# At5g07900 – (thale cress) hypothetical protein, Arabidopsis thaliana

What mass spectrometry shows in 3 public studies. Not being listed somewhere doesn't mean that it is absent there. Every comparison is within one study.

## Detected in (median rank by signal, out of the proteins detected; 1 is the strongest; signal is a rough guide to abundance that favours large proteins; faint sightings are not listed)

- whole plant: rank 4200 of 10000 (1 study)

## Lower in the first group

- 150 mM NaCl for 2 days vs untreated, in Col-0 — seedlings of Arabidopsis thaliana Col-0 — 3.3× (n=3)
- nitrogen starvation vs control with nitrogen, in atg5 knockout — Arabidopsis thaliana plants — quantified only in atg5 control (n=4)
- nitrogen starvation vs control with nitrogen, in atg7 knockout — Arabidopsis thaliana plants — 1.6× (n=4)